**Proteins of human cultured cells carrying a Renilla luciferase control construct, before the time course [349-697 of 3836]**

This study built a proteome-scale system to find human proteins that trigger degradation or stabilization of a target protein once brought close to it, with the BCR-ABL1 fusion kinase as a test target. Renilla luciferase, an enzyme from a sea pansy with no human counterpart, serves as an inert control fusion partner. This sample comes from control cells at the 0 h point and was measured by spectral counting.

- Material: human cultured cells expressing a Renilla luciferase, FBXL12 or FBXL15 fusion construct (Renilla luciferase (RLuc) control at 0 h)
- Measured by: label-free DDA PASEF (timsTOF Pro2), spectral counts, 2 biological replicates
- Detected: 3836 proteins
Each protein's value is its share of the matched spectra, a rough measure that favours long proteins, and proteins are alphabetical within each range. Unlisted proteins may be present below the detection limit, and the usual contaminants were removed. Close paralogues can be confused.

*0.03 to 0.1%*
ATP-binding cassette sub-family F member 2 (ABCF2); Very long-chain specific acyl-CoA dehydrogenase, mitochondrial (ACADVL); Apoptotic chromatin condensation inducer in the nucleus (ACIN1); Fatty acid CoA ligase Acsl3 (ACSL3); Alpha-actinin-1 (ACTN1); Actin-related protein 3 (ACTR3); Double-stranded RNA-specific adenosine deaminase (ADAR); Alkyldihydroxyacetonephosphate synthase, peroxisomal (AGPS); Apoptosis-inducing factor 1, mitochondrial (AIFM1); Aminoacyl tRNA synthase complex-interacting multifunctional protein 1 (AIMP1); Aldo-keto reductase family 1 member A1 (AKR1A1); Aldo-keto reductase family 1 member C1 (AKR1C1); Delta-1-pyrroline-5-carboxylate synthase (ALDH18A1); Aldehyde dehydrogenase 1A1 (ALDH1A1); Ankyrin-1 (ANK1); Acidic leucine-rich nuclear phosphoprotein 32 family member A (ANP32A); Annexin A11 (ANXA11); Annexin A5 (ANXA5); AP-2 complex subunit alpha-1 (AP2A1); AP-2 complex subunit beta (AP2B1); DNA repair nuclease/redox regulator APEX1 (APEX1); Coatomer subunit delta (ARCN1); ADP-ribosylation factor 3 (ARF3/ARF1); Asparagine synthetase [glutamine-hydrolyzing] (ASNS); ATP synthase peripheral stalk subunit b, mitochondrial (ATP5PB); ATP synthase peripheral stalk subunit OSCP, mitochondrial (ATP5PO).
V-type proton ATPase subunit B, brain isoform (ATP6V1B2); Ataxin-2-like protein (ATXN2L); Large proline-rich protein BAG6 (BAG6); Tyrosine-protein kinase BAZ1B (BAZ1B); Bleomycin hydrolase (BLMH); Ribosome biogenesis protein BRX1 homolog (BRIX1); Mitotic checkpoint protein BUB3 (BUB3); eIF5-mimic protein 1 (BZW2); Complement component 1 Q subcomponent-binding protein, mitochondrial (C1QBP); Calumenin (CALU); Calpain-1 catalytic subunit (CAPN1); Calpain-2 catalytic subunit (CAPN2); Caprin-1 (CAPRIN1); F-actin-capping protein subunit alpha-1 (CAPZA1); F-actin-capping protein subunit beta (CAPZB); Cysteine--tRNA ligase, cytoplasmic (CARS1); Cystathionine beta-synthase (CBS); Chromobox protein homolog 3 (CBX3); Cell cycle and apoptosis regulator protein 2 (CCAR2); Hsp90 co-chaperone Cdc37 (CDC37); Cell division cycle 5-like protein (CDC5L); Cyclin-dependent kinase 1 (CDK1); Cysteine and histidine-rich domain-containing protein 1 (CHORDC1); UMP-CMP kinase (CMPK1); Cytosolic non-specific dipeptidase (CNDP2); Catechol O-methyltransferase (COMT).
Coronin-1C (CORO1C); Citrate synthase, mitochondrial (CS); Cold shock domain-containing protein E1 (CSDE1); Casein kinase II subunit alpha (CSNK2A1); Src substrate cortactin (CTTN); Cullin-1 (CUL1); Cytochrome c1, heme protein, mitochondrial (CYC1); Cytochrome c (CYCS); DAZ-associated protein 1 (DAZAP1); Dynactin subunit 1 (DCTN1); ATP-dependent RNA helicase DDX18 (DDX18); ATP-dependent RNA helicase DDX19A (DDX19A); ATP-dependent RNA helicase DDX3X (DDX3X); ATP-dependent RNA helicase DHX30 (DHX30); H/ACA ribonucleoprotein complex subunit DKC1 (DKC1); Dihydrolipoyllysine-residue acetyltransferase component of pyruvate dehydrogenase complex, mitochondrial (DLAT); DnaJ homolog subfamily B member 1 (DNAJB1); DnaJ homolog subfamily C member 7 (DNAJC7); Dynamin-1-like protein (DNM1L); Dynamin-2 (DNM2); DNA (cytosine-5)-methyltransferase 1 (DNMT1); Dipeptidyl peptidase 3 (DPP3); Cytoplasmic dynein 1 light intermediate chain 1 (DYNC1LI1); Proteasome adapter and scaffold protein ECM29 (ECPAS); Enhancer of mRNA-decapping protein 4 (EDC4); Elongation factor 1-delta (EEF1D).
Eukaryotic translation initiation factor 2A (EIF2A); Eukaryotic translation initiation factor 2 subunit 1 (EIF2S1); Eukaryotic translation initiation factor 2 subunit 2 (EIF2S2); Eukaryotic translation initiation factor 2 subunit 3 (EIF2S3); Eukaryotic translation initiation factor 3 subunit D (EIF3D); Eukaryotic translation initiation factor 3 subunit E (EIF3E); Eukaryotic translation initiation factor 3 subunit G (EIF3G); Eukaryotic translation initiation factor 3 subunit L (EIF3L); Eukaryotic translation initiation factor 3 subunit M (EIF3M); Eukaryotic initiation factor 4A-III (EIF4A3); Eukaryotic translation initiation factor 4 gamma 2 (EIF4G2); Eukaryotic translation initiation factor 5 (EIF5); ELAV-like protein 1 (ELAVL1); Protein 4.1 (EPB41); S-formylglutathione hydrolase (ESD); Eukaryotic peptide chain release factor subunit 1 (ETF1); Electron transfer flavoprotein subunit alpha, mitochondrial (ETFA); Electron transfer flavoprotein subunit beta (ETFB); Fumarylacetoacetase (FAH); Phenylalanine--tRNA ligase alpha subunit (FARSA); Phenylalanine--tRNA ligase beta subunit (FARSB); Flap endonuclease 1 (FEN1); RNA-binding protein FUS (FUS); GTPase-activating protein and VPS9 domain-containing protein 1 (GAPVD1); Gem-associated protein 5 (GEMIN5); Glutamine--fructose-6-phosphate aminotransferase [isomerizing] 1 (GFPT1).
Glutaredoxin-3 (GLRX3); Glutamate dehydrogenase 1, mitochondrial (GLUD1); Aspartate aminotransferase, cytoplasmic (GOT1); Aspartate aminotransferase, mitochondrial (GOT2); Glutathione reductase, mitochondrial (GSR); Glutathione S-transferase omega-1 (GSTO1); General transcription factor II-I (GTF2I); Histone H2A type 1 (H2AC11/H2AC7/H2AC12/…); Histone H3.1 (H3C1); Trifunctional enzyme subunit beta, mitochondrial (HADHB); Histone acetyltransferase type B catalytic subunit (HAT1); Host cell factor 1 (HCFC1); Histone deacetylase 1 (HDAC1); Hepatoma-derived growth factor (HDGF); Vigilin (HDLBP); HEAT repeat-containing protein 1 (HEATR1); Hemogen (HEMGN); Adenosine 5'-monophosphoramidase HINT1 (HINT1); Hexokinase-1 (HK1); Hexokinase-2 (HK2); Hydroxymethylglutaryl-CoA synthase, cytoplasmic (HMGCS1); Non-histone chromosomal protein HMG-17 (HMGN2); Heterogeneous nuclear ribonucleoprotein A0 (HNRNPA0); Heterogeneous nuclear ribonucleoprotein A/B (HNRNPAB); Heterogeneous nuclear ribonucleoprotein H3 (HNRNPH3); Heterogeneous nuclear ribonucleoprotein U-like protein 1 (HNRNPUL1).
Heterogeneous nuclear ribonucleoprotein U-like protein 2 (HNRNPUL2); Hypoxanthine-guanine phosphoribosyltransferase (HPRT1); Heat shock 70 kDa protein 4L (HSPA4L); Hsp70-binding protein 1 (HSPBP1); 10 kDa heat shock protein, mitochondrial (HSPE1); Isoleucine--tRNA ligase, mitochondrial (IARS2); Isocitrate dehydrogenase [NADP] cytoplasmic (IDH1); Isocitrate dehydrogenase [NADP], mitochondrial (IDH2); Insulin-like growth factor 2 mRNA-binding protein 3 (IGF2BP3); Cation-independent mannose-6-phosphate receptor (IGF2R); Importin-4 (IPO4); Inositol-3-phosphate synthase 1 (ISYNA1); La-related protein 1 (LARP1); LIM and SH3 domain protein 1 (LASP1); Mitochondrial proton/calcium exchanger protein (LETM1); Galectin-1 (LGALS1); Protein ERGIC-53 (LMAN1); Lipopolysaccharide-responsive and beige-like anchor protein (LRBA); Leucine-rich repeat-containing protein 47 (LRRC47); Leucine-rich repeat-containing protein 59 (LRRC59); Leukotriene A-4 hydrolase (LTA4H); Putative RNA-binding protein Luc7-like 2 (LUC7L2); Microtubule-actin cross-linking factor 1, isoforms 1/2/3/4/5 (MACF1); Core histone macro-H2A.1 (MACROH2A1); Protein mago nashi homolog (MAGOH); Microtubule-associated protein 1B (MAP1B).
Microtubule-associated protein RP/EB family member 1 (MAPRE1); Mediator of DNA damage checkpoint protein 1 (MDC1); Midasin (MDN1); Methionine aminopeptidase 2 (METAP2); DNA mismatch repair protein Msh2 (MSH2); Metastasis-associated protein MTA2 (MTA2); C-1-tetrahydrofolate synthase, cytoplasmic (MTHFD1); Exosome RNA helicase MTR4 (MTREX); Nicotinamide phosphoribosyltransferase (NAMPT); Nucleosome assembly protein 1-like 1 (NAP1L1); Nuclear cap-binding protein subunit 1 (NCBP1); 60S ribosomal export protein NMD3 (NMD3); Glycylpeptide N-tetradecanoyltransferase 1 (NMT1); Nucleolar protein 58 (NOP58); Nardilysin (NRDC); NSFL1 cofactor p47 (NSFL1C); Nuclear pore complex protein Nup153 (NUP153); Nuclear pore complex protein Nup160 (NUP160); Nuclear pore complex protein Nup205 (NUP205); Nuclear pore complex protein Nup93 (NUP93); Nuclear pore complex protein Nup98-Nup96 (NUP98); 2-oxoglutarate dehydrogenase complex component E1 (OGDH); Dynamin-like GTPase OPA1, mitochondrial (OPA1); Polyadenylate-binding protein 4 (PABPC4); Serine/threonine-protein kinase PAK 2 (PAK2); Poly(rC)-binding protein 2 (PCBP2).
Protein-L-isoaspartate(D-aspartate) O-methyltransferase (PCMT1); Protein RRP5 homolog (PDCD11); PDZ and LIM domain protein 1 (PDLIM1); PDZ and LIM domain protein 5 (PDLIM5); Phosphatidylethanolamine-binding protein 1 (PEBP1); ATP-dependent 6-phosphofructokinase, liver type (PFKL); Perilipin-3 (PLIN3); Purine nucleoside phosphorylase (PNP); DNA-directed RNA polymerase II subunit RPB2 (POLR2B); NADPH--cytochrome P450 reductase (POR); Peptidyl-prolyl cis-trans isomerase B (PPIB); Peptidyl-prolyl cis-trans isomerase D (PPID); Protein phosphatase 1F (PPM1F); Protein phosphatase 1G (PPM1G); Serine/threonine-protein phosphatase PP1-alpha catalytic subunit (PPP1CA); Serine/threonine-protein phosphatase 2A catalytic subunit alpha isoform (PPP2CA); Peroxiredoxin-4 (PRDX4); Prolyl endopeptidase (PREP); Protein kinase C beta type (PRKCB); Glucosidase 2 subunit beta (PRKCSH); Protein arginine N-methyltransferase 1 (PRMT1); Protein arginine N-methyltransferase 5 (PRMT5); Pre-mRNA-processing factor 19 (PRPF19); Pre-mRNA-processing factor 40 homolog A (PRPF40A); Pre-mRNA-processing factor 6 (PRPF6); Protein PRRC2C (PRRC2C).
Proteasome subunit alpha type-2 (PSMA2); Proteasome subunit alpha type-4 (PSMA4); Proteasome subunit alpha type-5 (PSMA5); Proteasome subunit alpha type-6 (PSMA6); Proteasome subunit alpha type-7 (PSMA7); Proteasome subunit beta type-1 (PSMB1); Proteasome subunit beta type-2 (PSMB2); Proteasome subunit beta type-5 (PSMB5); 26S proteasome regulatory subunit 4 (PSMC1); 26S proteasome regulatory subunit 6B (PSMC4); 26S proteasome regulatory subunit 8 (PSMC5); 26S proteasome regulatory subunit 10B (PSMC6); 26S proteasome non-ATPase regulatory subunit 11 (PSMD11); 26S proteasome non-ATPase regulatory subunit 13 (PSMD13); 26S proteasome non-ATPase regulatory subunit 4 (PSMD4); 26S proteasome non-ATPase regulatory subunit 5 (PSMD5); 26S proteasome non-ATPase regulatory subunit 6 (PSMD6); Poly(U)-binding-splicing factor PUF60 (PUF60); Pyrroline-5-carboxylate reductase 1, mitochondrial (PYCR1); Ras-related protein Rab-14 (RAB14); Ras-related protein Rab-1A (RAB1A); Ras-related protein Rab-5C (RAB5C); Ras-related protein Rab-7a (RAB7A); DNA repair protein RAD50 (RAD50); mRNA export factor RAE1 (RAE1); Ran GTPase-activating protein 1 (RANGAP1).
Ras-related protein Rap-1b (RAP1B); Histone-binding protein RBBP4 (RBBP4); Histone-binding protein RBBP7 (RBBP7); RNA-binding protein 14 (RBM14); RNA-binding protein 39 (RBM39); Regulator of chromosome condensation (RCC1); Aminopeptidase B (RNPEP); RNA-binding protein RO60 (RO60); Replication protein A 70 kDa DNA-binding subunit (RPA1); Large ribosomal subunit protein eL13 (RPL13); Large ribosomal subunit protein uL13 (RPL13A); Large ribosomal subunit protein eL18 (RPL18); Large ribosomal subunit protein eL20 (RPL18A); Large ribosomal subunit protein eL19 (RPL19); Large ribosomal subunit protein eL21 (RPL21); Large ribosomal subunit protein eL22 (RPL22); Large ribosomal subunit protein uL24 (RPL26); Large ribosomal subunit protein eL27 (RPL27); Large ribosomal subunit protein eL28 (RPL28); Large ribosomal subunit protein eL32 (RPL32); Large ribosomal subunit protein P2 (RPLP2); Dolichyl-diphosphooligosaccharide--protein glycosyltransferase subunit 2 (RPN2); Small ribosomal subunit protein uS17 (RPS11); Small ribosomal subunit protein eS12 (RPS12); Small ribosomal subunit protein uS15 (RPS13); Small ribosomal subunit protein uS11 (RPS14).
Small ribosomal subunit protein uS8 (RPS15A); Small ribosomal subunit protein uS9 (RPS16); Small ribosomal subunit protein uS13 (RPS18); Small ribosomal subunit protein uS4 (RPS9); Ribonucleoside-diphosphate reductase large subunit (RRM1); RRP12-like protein (RRP12); RNA-splicing ligase RtcB homolog (RTCB); Reticulon-4 (RTN4); Scaffold attachment factor B1 (SAFB); Spliceosome associated factor 3, U4/U6 recycling protein (SART3); Protein transport protein Sec24C (SEC24C); Protein transport protein Sec31A (SEC31A); Septin-2 (SEPTIN2); Septin-7 (SEPTIN7); Serpin B9 (SERPINB9); Protein SET (SET); Splicing factor 1 (SF1); Splicing factor 3A subunit 1 (SF3A1); Splicing factor 3A subunit 3 (SF3A3); Neutral amino acid transporter B(0) (SLC1A5); Tricarboxylate transport protein, mitochondrial (SLC25A1); Electrogenic aspartate/glutamate antiporter SLC25A13, mitochondrial (SLC25A13); Solute carrier family 25 member 3 (SLC25A3); Amino acid transporter heavy chain SLC3A2 (SLC3A2); SWI/SNF complex subunit SMARCC1 (SMARCC1); Structural maintenance of chromosomes protein 1A (SMC1A).
Structural maintenance of chromosomes protein 3 (SMC3); Structural maintenance of chromosomes protein 4 (SMC4); Structural maintenance of chromosomes flexible hinge domain-containing protein 1 (SMCHD1); U1 small nuclear ribonucleoprotein 70 kDa (SNRNP70); Small nuclear ribonucleoprotein-associated proteins B and B' (SNRPB); Spermidine synthase (SRM); Signal recognition particle subunit SRP68 (SRP68); Serine/arginine repetitive matrix protein 2 (SRRM2); Serrate RNA effector molecule homolog (SRRT); Serine/arginine-rich splicing factor 1 (SRSF1); Serine/arginine-rich splicing factor 3 (SRSF3); Serine/arginine-rich splicing factor 7 (SRSF7); Single-stranded DNA-binding protein, mitochondrial (SSBP1); FACT complex subunit SSRP1 (SSRP1); Hsc70-interacting protein (ST13); Signal transducer and activator of transcription 5A (STAT5A); Stomatin-like protein 2, mitochondrial (STOML2); Serine-threonine kinase receptor-associated protein (STRAP); Activated RNA polymerase II transcriptional coactivator p15 (SUB1); Protein SGT1 homolog (SUGT1); Transcription elongation factor SPT5 (SUPT5H); Transducin beta-like protein 3 (TBL3); Transcription elongation regulator 1 (TCERG1); Transcription factor A, mitochondrial (TFAM); Protein-glutamine gamma-glutamyltransferase 2 (TGM2); Mitochondrial import inner membrane translocase subunit TIM44 (TIMM44).
Lamina-associated polypeptide 2, isoform alpha (TMPO); Transportin-1 (TNPO1); Transportin-3 (TNPO3); Mitochondrial import receptor subunit TOM40 homolog (TOMM40); Mitochondrial import receptor subunit TOM70 (TOMM70); DNA topoisomerase 1 (TOP1); Tropomyosin alpha-3 chain (TPM3); Tripeptidyl-peptidase 2 (TPP2); Translationally-controlled tumor protein (TPT1); Thyroid receptor-interacting protein 6 (TRIP6); Pre-rRNA-processing protein TSR1 homolog (TSR1); Tubulin--tyrosine ligase-like protein 12 (TTLL12); Tubulin alpha-1C chain (TUBA1C); Tubulin beta-4B chain (TUBB4B); Tubulin beta-6 chain (TUBB6); Thioredoxin (TXN); Thioredoxin domain-containing protein 5 (TXNDC5); Thioredoxin-like protein 1 (TXNL1); Thioredoxin reductase 1, cytoplasmic (TXNRD1); Splicing factor U2AF 65 kDa subunit (U2AF2); UDP-N-acetylhexosamine pyrophosphorylase (UAP1); SUMO-activating enzyme subunit 2 (UBA2); Ubiquitin-like modifier-activating enzyme 6 (UBA6); Cytochrome b-c1 complex subunit 2, mitochondrial (UQCRC2); Uroporphyrinogen decarboxylase (UROD); Ubiquitin carboxyl-terminal hydrolase 15 (USP15).
Ubiquitin carboxyl-terminal hydrolase 5 (USP5); Ubiquitin carboxyl-terminal hydrolase 7 (USP7); Non-selective voltage-gated ion channel VDAC3 (VDAC3); Vacuolar protein sorting-associated protein 35 (VPS35); WD repeat-containing protein 3 (WDR3); WD repeat-containing protein 36 (WDR36); Exportin-7 (XPO7); 14-3-3 protein beta/alpha (YWHAB); 14-3-3 protein eta (YWHAH); 14-3-3 protein theta (YWHAQ); Zinc finger CCCH-type antiviral protein 1 (ZC3HAV1).